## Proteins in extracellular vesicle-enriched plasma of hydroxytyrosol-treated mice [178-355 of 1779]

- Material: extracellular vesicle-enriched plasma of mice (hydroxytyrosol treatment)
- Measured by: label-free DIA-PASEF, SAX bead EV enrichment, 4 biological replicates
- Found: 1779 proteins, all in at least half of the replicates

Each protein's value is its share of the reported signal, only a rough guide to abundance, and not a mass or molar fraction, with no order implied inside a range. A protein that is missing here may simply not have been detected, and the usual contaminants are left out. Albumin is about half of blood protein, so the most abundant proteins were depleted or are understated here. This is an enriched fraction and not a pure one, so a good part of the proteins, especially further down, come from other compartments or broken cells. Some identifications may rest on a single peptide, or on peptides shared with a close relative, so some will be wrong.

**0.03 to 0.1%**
gene	protein name	annotated in
Abcf2	ATP-binding cassette sub-family F member 2	
Actbl2	Beta-actin-like protein 2	cytoplasm and cytoskeleton
Adgre5	Adhesion G protein-coupled receptor E5	cell membrane and secreted
Adipoq	Adiponectin	secreted
Agt	Angiotensinogen	secreted
Ak4	Adenylate kinase 4, mitochondrial	mitochondrion
Angptl6	Angiopoietin-related protein 6	secreted
Anp32b	Acidic leucine-rich nuclear phosphoprotein 32 family member B	nucleus
Apeh	Acylamino-acid-releasing enzyme	cytoplasm
Aplp1	Amyloid beta precursor like protein 1	cell membrane and cytoplasm
Apoa5	Apolipoprotein A-V	secreted and early endosome
Apob	Apolipoprotein B-100	cytoplasm and secreted
Apobr	Apolipoprotein B receptor	cell membrane
Arf3/Arf1	ADP-ribosylation factor 3	Golgi and cytoplasm
Atg3	Ubiquitin-like-conjugating enzyme ATG3	cytoplasm
Atp5f1a	ATP synthase F(1) complex subunit alpha, mitochondrial	mitochondrion and cell membrane
Atp5f1b	ATP synthase F(1) complex catalytic subunit beta, mitochondrial	mitochondrion
Bin2	Bridging integrator 2	cytoplasm and cell projection
Bpifa2	BPI fold-containing family A member 2	secreted
Brcc3	Lys-63-specific deubiquitinase BRCC36	nucleus and cytoplasm
Btd	Biotinidase	secreted and extracellular space
C1qa	Complement C1q subcomponent subunit A	secreted and cell surface
C1qb	Complement C1q subcomponent subunit B	secreted and cell surface
C1qc	Complement C1q subcomponent subunit C	secreted and cell surface
C1qtnf1	Complement C1q tumor necrosis factor-related protein 1	secreted
C1ra	Complement C1r-A subcomponent	secreted and cell surface
C1s1	Complement C1s-1 subcomponent	secreted and cell surface
C5	Complement C5	secreted and target cell membrane
C8a	Complement component C8 alpha chain	secreted and target cell membrane
C8b	Complement component C8 beta chain	secreted and target cell membrane
C8g	Complement component C8 gamma chain	secreted and target cell membrane
Camp	Cathelicidin antimicrobial peptide	secreted and vesicle
Canx	Calnexin	endoplasmic reticulum and mitochondrion
Capns1	Calpain small subunit 1	cytoplasm and cell membrane
Cd248	Endosialin	membrane
Cd93	Complement component C1q receptor	cell membrane
Ces1c	Carboxylesterase 1C	endoplasmic reticulum
Cfl1	Cofilin-1	nucleus and cytoplasm
Cgref1	Cell growth regulator with EF hand domain protein 1	secreted
Col12a1	Collagen alpha-1(XII) chain	secreted and extracellular space
Colec10	Collectin-10	secreted and Golgi
Comp	Cartilage oligomeric matrix protein	secreted and extracellular space
Cox4i1	Cytochrome c oxidase subunit 4 isoform 1, mitochondrial	mitochondrion
Cox5a	Cytochrome c oxidase subunit 5A, mitochondrial	mitochondrion
Cpb2	Carboxypeptidase B2	secreted
Cpq	Carboxypeptidase Q	endoplasmic reticulum and Golgi
Crp	C-reactive protein	secreted
Csf1	Macrophage colony-stimulating factor 1	cell membrane and secreted
Ctla2a	Protein CTLA-2-alpha	secreted
Dcn	Decorin	secreted and extracellular space
Eef1a1	Elongation factor 1-alpha 1	cytoplasm and nucleus
Eef1b	Elongation factor 1-beta	
Eef1d	Elongation factor 1-delta	nucleus
Eef1g	Elongation factor 1-gamma	
F8	Coagulation factor VIII	secreted and extracellular space
Fbln1	Fibulin-1	secreted and extracellular space
Fbln2	Fibulin-2	secreted and extracellular space
Fgfr1	Fibroblast growth factor receptor 1	cell membrane and nucleus
Fgl1	Fibrinogen-like protein 1	secreted
Flna	Filamin-A	cytoplasm and cell cortex
Flt4	Vascular endothelial growth factor receptor 3	cell membrane and cytoplasm
G3bp1	Ras GTPase-activating protein-binding protein 1	cytoplasm and cytosol
Gas6	Growth arrest-specific protein 6	secreted
Gc	Vitamin D-binding protein	secreted
Glycam1	Glycosylation-dependent cell adhesion molecule 1	cell membrane
Gm94	Uncharacterized protein C5orf46 homolog	secreted
Gng5	Guanine nucleotide-binding protein G(I)/G(S)/G(O) subunit gamma-5	cell membrane
Golm1	Golgi membrane protein 1	Golgi
Gp1bb	Platelet glycoprotein Ib beta chain	membrane
Gpc1	Glypican-1	cell membrane and endosome
Gpld1	Phosphatidylinositol-glycan-specific phospholipase D	secreted
H2-D1	H-2 class I histocompatibility antigen, D-D alpha chain	membrane
Hbb-b2	Hemoglobin subunit beta-2	
Hmgb2	High mobility group protein B2	nucleus and chromosome
Hspa5	Endoplasmic reticulum chaperone BiP	endoplasmic reticulum and melanosome
Hspa8	Heat shock cognate 71 kDa protein	cytoplasm and melanosome
Ifnar2	Interferon alpha/beta receptor 2	cell membrane and secreted
Igfals	Insulin-like growth factor-binding protein complex acid labile subunit	secreted and extracellular space
Ighv1-62-3/Ighv1-72	Ig heavy chain V region 1-62-3	
Igkv5-48	Immunoglobulin kappa variable 5-48	
Il18bp	Interleukin-18-binding protein	secreted
Itga2b	Integrin alpha-IIb	membrane
Itgb3	Integrin beta-3	cell membrane and cell projection
Itm2b	Integral membrane protein 2B	Golgi and cell membrane
Kazald1	Kazal-type serine protease inhibitor domain-containing protein 1	secreted and extracellular space
Klkb1	Plasma kallikrein	secreted
L1cam	Neural cell adhesion molecule L1	cell membrane and cell projection
Lipg	Endothelial lipase	secreted
Loxl1	Lysyl oxidase homolog 1	secreted and extracellular space
Lpl	Lipoprotein lipase	cell membrane and secreted
Lsm3	U6 snRNA-associated Sm-like protein LSm3	nucleus
Lsm6	U6 snRNA-associated Sm-like protein LSm6	cytoplasm and nucleus
Lyve1	Lymphatic vessel endothelial hyaluronic acid receptor 1	membrane
Man1a1	Mannosyl-oligosaccharide 1,2-alpha-mannosidase IA	Golgi
Mapre1	Microtubule-associated protein RP/EB family member 1	cytoplasm and cytoskeleton
Masp2	Mannan-binding lectin serine protease 2	secreted
Mbl1	Mannose-binding protein A	secreted
Mdh2	Malate dehydrogenase, mitochondrial	mitochondrion
Mmp14	Matrix metalloproteinase-14	cell membrane and melanosome
Mtco2	Cytochrome c oxidase subunit 2	mitochondrion
Myl12b	Myosin regulatory light chain 12B	
Myl6	Myosin light polypeptide 6	
Myl9	Myosin regulatory light polypeptide 9	cytoplasm and cytoskeleton
Nap1l4	Nucleosome assembly protein 1-like 4	nucleus and cytoplasm
Ncam1	Neural cell adhesion molecule 1	cell membrane
Ndufa4	Cytochrome c oxidase subunit NDUFA4	mitochondrion
Ngp	Neutrophilic granule protein	secreted and cytoplasmic granule
Nrp2	Neuropilin-2	membrane
Oit3	Oncoprotein-induced transcript 3 protein	nucleus
Orm1	Alpha-1-acid glycoprotein 1	secreted
P01630	Ig kappa chain V-II region 7S34.1	
P01638	Ig kappa chain V-V region L6	
P01648	Ig kappa chain V-V region HP 91A3	
P01654	Ig kappa chain V-III region PC 2880/PC 1229	
P01672	Ig kappa chain V-III region PC 7940	
P01674	Ig kappa chain V-III region PC 2154	
P01746	Ig heavy chain V region 93G7	
P01801	Ig heavy chain V-III region J606	
P01803	Ig heavy chain V region AMPC1	
P01804	Ig heavy chain V-III region HPC76	
P01820	Ig heavy chain V region PJ14	
P03976	Ig kappa chain V-II region 17S29.1	
P03987	Ig gamma-3 chain C region	cell membrane and secreted
P18526	Ig heavy chain V region 345	
P4hb	Protein disulfide-isomerase	endoplasmic reticulum and melanosome
Pcsk5	Proprotein convertase subtilisin/kexin type 5	secreted and endomembrane system
Pcsk9	Proprotein convertase subtilisin/kexin type 9	cytoplasm and secreted
Pdgfra	Platelet-derived growth factor receptor alpha	cell membrane and cell projection
Pdia4	Protein disulfide-isomerase A4	endoplasmic reticulum and melanosome
Pdia6	Protein disulfide-isomerase A6	endoplasmic reticulum and cell membrane
Pf4	Platelet factor 4	secreted
Pfn1	Profilin-1	cytoplasm and cytoskeleton
Pglyrp2	N-acetylmuramoyl-L-alanine amidase	secreted and membrane
Pkm	Pyruvate kinase PKM	cytoplasm and nucleus
Pla2g7	Platelet-activating factor acetylhydrolase	secreted and extracellular space
Pmel	Melanocyte protein PMEL	endoplasmic reticulum and Golgi
Prdx2	Peroxiredoxin-2	cytoplasm
Prg2	Bone marrow proteoglycan	secreted
Prg4	Proteoglycan 4	secreted
Procr	Endothelial protein C receptor	membrane
Psap	Prosaposin	secreted and lysosome
Psmb7	Proteasome subunit beta type-7	cytoplasm and nucleus
Ptges3	Prostaglandin E synthase 3	cytoplasm
Ptms	Parathymosin	
Ptx3	Pentraxin-related protein PTX3	secreted
Ran	GTP-binding nuclear protein Ran	nucleus and cytoplasm
Rap1b	Ras-related protein Rap-1b	cell membrane and cytoplasm
Retnlg	Resistin-like gamma	secreted
Rph3a	Rabphilin-3A	cytoplasmic vesicle and secretory vesicle
Rplp1	Large ribosomal subunit protein P1	
Rplp2	Large ribosomal subunit protein P2	
Rps27a	Ubiquitin-ribosomal protein eS31 fusion protein	cytoplasm and nucleus
S100a4	Protein S100-A4	secreted and nucleus
S100a9	Protein S100-A9	secreted and cytoplasm
Sele	E-selectin	cell membrane
Serpine1	Plasminogen activator inhibitor 1	secreted
Sfn	14-3-3 protein sigma	cytoplasm and nucleus
Sil1	Nucleotide exchange factor SIL1	endoplasmic reticulum
Snca	Alpha-synuclein	cytoplasm and membrane
Sparc	SPARC	secreted and extracellular space
Spp2	Secreted phosphoprotein 24	secreted
Supt6h	Transcription elongation factor SPT6	nucleus
Svep1	Sushi, von Willebrand factor type A, EGF and pentraxin domain-containing protein 1	secreted and nucleus
Tfpi	Tissue factor pathway inhibitor	secreted
Tfrc	Transferrin receptor protein 1	cell membrane and melanosome
Tgfbi	Transforming growth factor-beta-induced protein ig-h3	secreted and extracellular space
Thbs1	Thrombospondin-1	secreted and cell surface
Tnc	Tenascin	secreted and extracellular space
Tuba1a	Tubulin alpha-1A chain	cytoplasm and cytoskeleton
Tubb1	Tubulin beta-1 chain	cytoplasm and cytoskeleton
Tubb4a	Tubulin beta-4A chain	cytoplasm and cytoskeleton
Tubb6	Tubulin beta-6 chain	cytoplasm and cytoskeleton
Vcp	Transitional endoplasmic reticulum ATPase	cytoplasm and cytosol
Vdac3	Non-selective voltage-gated ion channel VDAC3	mitochondrion and membrane
Vwf	von Willebrand factor	secreted and extracellular space
Xylt2	Xylosyltransferase 2	Golgi and secreted
Ywhah	14-3-3 protein eta	cytoplasm
Ywhaq	14-3-3 protein theta	cytoplasm